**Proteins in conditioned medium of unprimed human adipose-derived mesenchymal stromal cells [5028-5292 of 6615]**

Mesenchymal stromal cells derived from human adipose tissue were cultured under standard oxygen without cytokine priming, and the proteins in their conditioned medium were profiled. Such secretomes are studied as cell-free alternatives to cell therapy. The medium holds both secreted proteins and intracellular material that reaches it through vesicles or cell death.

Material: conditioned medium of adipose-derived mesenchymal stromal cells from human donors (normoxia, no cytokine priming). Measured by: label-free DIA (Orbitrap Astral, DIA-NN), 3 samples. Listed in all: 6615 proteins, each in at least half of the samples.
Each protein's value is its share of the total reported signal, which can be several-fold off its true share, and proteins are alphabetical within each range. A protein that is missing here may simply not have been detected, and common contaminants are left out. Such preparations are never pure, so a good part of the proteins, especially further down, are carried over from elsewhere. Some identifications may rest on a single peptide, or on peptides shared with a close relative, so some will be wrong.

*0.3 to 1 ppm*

| gene | annotated in |
| --- | --- |
| ABHD16A | membrane |
| ABL1 | cytoplasm and cytoskeleton |
| AGAP3 | cytoplasm |
| AGPAT3 | endoplasmic reticulum and nucleus |
| AGPAT4 | endoplasmic reticulum |
| AKR1B10 | lysosome and secreted |
| ALG6 | endoplasmic reticulum |
| ANKS1B | cytoplasm and nucleus |
| APOO | mitochondrion and secreted |
| ARHGAP5 | cytoplasm and cell membrane |
| ARHGEF17 |  |
| ARID1B | nucleus |
| ARL15 |  |
| ARMC8 | nucleus and cytoplasm |
| ARRB1 | cytoplasm and nucleus |
| ASB6 | cytoplasm |
| ASPN | secreted and extracellular space |
| ATAD1 | mitochondrion and peroxisome |
| ATG9A | preautophagosomal structure membrane and cytoplasmic vesicle |
| ATP9A | early endosome membrane and recycling endosome membrane |
| ATRX | nucleus and chromosome |
| ATXN3 | nucleus and lysosome |
| ATXN7L3B | cytoplasm |
| BCAR3 | cytoplasm and cell junction |
| BCKDHB | mitochondrion |
| BCKDK | mitochondrion |
| BCL2L1 | mitochondrion and cytoplasmic vesicle |
| BICC1 | cytoplasm |
| BNIP2 | cytoplasm and perinuclear region |
| C19orf25 |  |
| CCDC88A | cell membrane and cytoplasm |
| CDC23 |  |
| CDKN1C | nucleus |
| CFDP1 | chromosome and centromere |
| CHD2 | nucleus |
| CHL1 | cell membrane and secreted |
| CHST10 | Golgi |
| CHUK | cytoplasm and nucleus |
| CLIC2 | cytoplasm and membrane |
| CMPK2 | mitochondrion |
| COQ9 | mitochondrion |
| COX7A2L | mitochondrion |
| CPNE8 |  |
| CRADD | cytoplasm and nucleus |
| CREBBP | cytoplasm and nucleus |
| CROT | peroxisome |
| CSGALNACT2 | Golgi |
| CYRIA | membrane |
| CYTH1 | cell membrane and cytoplasm |
| DDX41 | nucleus and cytoplasm |
| DENND4C | cytoplasmic vesicle membrane and cell membrane |
| DGLUCY | mitochondrion |
| DLG3 |  |
| DLG5 | cell junction and cell membrane |
| DNAJB12 | endoplasmic reticulum and nucleus |
| DNAJC21 | cytoplasm and nucleus |
| DNTTIP2 | nucleus and nucleolus |
| DOCK4 | cell membrane and cell projection |
| DPH5 |  |
| DPM3 | endoplasmic reticulum |
| EARS2 | mitochondrion |
| EGFL7 | secreted and extracellular space |
| EGLN1 | cytoplasm and nucleus |
| ELOVL5 | endoplasmic reticulum and cell projection |
| ELP4 | cytoplasm and nucleus |
| ENDOG | mitochondrion |
| EPB41L5 | cytoplasm and cell junction |
| EPG5 | cytoplasm and perinuclear region |
| ERCC1 | nucleus and cytoplasm |
| FAM118B | nucleus and cajal body |
| FBXO44 |  |
| FBXO7 | cytoplasm and nucleus |
| FEZ2 |  |
| FN3K |  |
| FNBP4 |  |
| GALT |  |
| GDAP2 |  |
| GDF6 | secreted |
| GEMIN4 | cytoplasm and nucleus |
| GEMIN7 | nucleus and nucleoplasm |
| GHDC | endoplasmic reticulum and nucleus |
| GINS3 | nucleus and chromosome |
| GINS4 | nucleus and chromosome |
| GLRX5 | mitochondrion |
| GOLPH3L | Golgi |
| GRAMD1A | endoplasmic reticulum and cell membrane |
| GTF2H4 | nucleus |
| GTPBP6 |  |
| HHIPL1 | secreted |
| HSDL1 | mitochondrion |
| HSPA12A | cytoplasm and nucleus |
| ICMT | endoplasmic reticulum |
| IFITM3 | cell membrane and late endosome membrane |
| IFT172 | cell projection and cilium |
| IMP3 | nucleus and nucleolus |
| INHBE | secreted |
| JAGN1 | endoplasmic reticulum |
| KAZALD1 | secreted and extracellular space |
| KIDINS220 | membrane and late endosome |
| KIF13B | cytoplasm and cytoskeleton |
| KIF4A | nucleus and cytoplasm |
| KLHDC8B | cytoplasm and midbody |
| KRAS | cell membrane and endomembrane system |
| LDLRAP1 | cytoplasm |
| LEO1 | nucleus |
| LMOD1 | cytoplasm and myofibril |
| LRRC41 |  |
| LRSAM1 | cytoplasm |
| LSM14A | cytoplasm and p-body |
| LUC7L |  |
| MAD1L1 | nucleus and chromosome |
| MAN2C1 | cytoplasm |
| MANBAL | membrane |
| MAPK8 | cytoplasm and nucleus |
| MARCHF5 | mitochondrion and endoplasmic reticulum |
| MCEE | mitochondrion |
| MED23 | nucleus |
| MED24 | nucleus |
| MEIS2 | nucleus and cytoplasm |
| MELTF | cell membrane |
| METTL3 | nucleus and cytoplasm |
| MLST8 | lysosome and cytoplasm |
| MOB1B | cytoplasm and nucleus |
| MOB2 | nucleus and cytoplasm |
| MORF4L2 | nucleus |
| MPHOSPH8 | nucleus and chromosome |
| MRPL10 | mitochondrion |
| MRPL17 | mitochondrion |
| MRPL57 | mitochondrion |
| MRPL58 | mitochondrion |
| MRPS16 | mitochondrion |
| MT-ND2 | mitochondrion |
| MTMR1 | cell membrane and cytoplasm |
| MTRES1 | mitochondrion |
| MTX3 | mitochondrion |
| NACC1 | nucleus and cytoplasm |
| NANP |  |
| NCAPG | nucleus and cytoplasm |
| NELFCD | nucleus |
| NFIB | nucleus |
| NGDN | nucleus and nucleolus |
| NPR3 | cell membrane |
| NRF1 | nucleus |
| NSA2 | nucleus and nucleolus |
| NTAQ1 | cytoplasm and cytosol |
| NUB1 | nucleus |
| OAS3 | cytoplasm and nucleus |
| OSCP1 | basal cell membrane |
| PATL1 | cytoplasm and p-body |
| PCCB | mitochondrion |
| PCDHGA10 | cell membrane |
| PDCD2L |  |
| PEX5 | cytoplasm and cytosol |
| PIK3C2A | cell membrane and cytoplasmic vesicle |
| PKHD1L1 | membrane and cell projection |
| PLBD1 | lysosome |
| PLD2 | cell membrane |
| PLSCR4 | cell membrane and nucleus |
| PMF1 | nucleus and chromosome |
| POGZ | nucleus and chromosome |
| POLD3 | cytoplasm and nucleus |
| POLR3C | nucleus |
| PON1 | secreted and extracellular space |
| POP4 | nucleus and nucleolus |
| POTEI |  |
| PPFIA1 | cytoplasm and cell cortex |
| PPIP5K2 | cytoplasm and cytosol |
| PPP1R11 |  |
| PRKAB2 |  |
| PRUNE1 | cytoplasm and nucleus |
| PTDSS2 | endoplasmic reticulum |
| PTN | secreted |
| PTPRD | membrane |
| PYGO2 | nucleus |
| QTRT2 | cytoplasm and mitochondrion |
| RAB43 | cytoplasmic vesicle and phagosome |
| RAB4B | cell membrane and early endosome membrane |
| RAB6C | nucleus and cytoplasm |
| RABGAP1L | cytoplasmic vesicle and early endosome |
| RALGPS2 | cytoplasm and cell membrane |
| RAPGEF2 | cytoplasm and perinuclear region |
| RBM19 | nucleus and nucleolus |
| RBM7 | nucleus and nucleoplasm |
| RFT1 | endoplasmic reticulum |
| RNF149 | membrane |
| RNF2 | nucleus and cytoplasm |
| RPL39/RPL39P5 | cytoplasm |
| RRM2 | cytoplasm and nucleus |
| RSF1 | nucleus |
| RTL8C |  |
| RWDD4 |  |
| SCG3 | cytoplasmic vesicle and secretory vesicle |
| SCLY | cytoplasm and cytosol |
| SDAD1 | nucleus and nucleolus |
| SDSL |  |
| SELENOI | endoplasmic reticulum |
| SELENOS | endoplasmic reticulum and cytoplasm |
| SERINC1 | endoplasmic reticulum |
| SH3BGRL2 | nucleus |
| SHISA4 | membrane |
| SIPA1L1 | cytoplasm and cytoskeleton |
| SIRPB1 | cell membrane |
| SLC25A16 | mitochondrion |
| SLC27A1 | cell membrane and endomembrane system |
| SLC2A10 | endomembrane system and cytoplasm |
| SLC30A9 | mitochondrion and nucleus |
| SLC67A1 | apical cell membrane |
| SMARCB1 | nucleus |
| SNUPN | nucleus and cytoplasm |
| SNX11 | cell membrane and endosome |
| SOS1 |  |
| SPATS2 | cytoplasm |
| SPC24 | nucleus and chromosome |
| SPRYD7 |  |
| SSU72 | nucleus and cytoplasm |
| SURF6 | nucleus and nucleoplasm |
| SZRD1 |  |
| TAF5L | nucleus |
| TANC1 | postsynaptic density |
| TANK | cytoplasm |
| TAP1 | endoplasmic reticulum |
| TBC1D10A | cell projection and microvillus |
| TEX264 | endoplasmic reticulum and cytoplasmic vesicle |
| TFB1M | mitochondrion |
| TK1 | cytoplasm |
| TMEM181 | membrane |
| TMEM41B | endoplasmic reticulum and endomembrane system |
| TMF1 | cytoplasm and nucleus |
| TNFAIP8 | cytoplasm |
| TNIP1 | cytoplasm and nucleus |
| TOE1 | nucleus and nucleolus |
| TPRG1L | cytoplasmic vesicle and secretory vesicle |
| TRAM1 | endoplasmic reticulum |
| TRAPPC9 | Golgi and endoplasmic reticulum |
| TRIM32 | cytoplasm and mitochondrion |
| TRIM5 | cytoplasm and nucleus |
| TSEN15 | nucleus and nucleolus |
| TSR2 |  |
| TTC7A | cytoplasm and cell membrane |
| TTL |  |
| TUT7 | cytoplasm |
| UBAC1 | cytoplasm |
| UBE2B | cell membrane and nucleus |
| UBE2S |  |
| UBR3 | membrane |
| UQCC2 | mitochondrion |
| USP11 | nucleus and cytoplasm |
| UTP3 | nucleus and nucleolus |
| VANGL1 | cell membrane |
| VAV2 |  |
| VMA22 | endosome and lysosome |
| VPS37A | late endosome membrane and nucleus |
| VPS52 | Golgi and endosome membrane |
| VTI1A | cytoplasmic vesicle and Golgi |
| VWF | secreted and extracellular space |
| WASF1 | cytoplasm and cytoskeleton |
| WDR4 | nucleus and chromosome |
| WDR45 | preautophagosomal structure and cytoplasm |
| WDR91 | early endosome membrane and late endosome membrane |
| WWC2 | cytoplasm and cytosol |
| YPEL5 | nucleus and cytoplasm |
| ZC3H7A | nucleus |
| ZCCHC9 | nucleus and nucleolus |
| ZNF609 | nucleus |
| ZYG11B | cytoplasm |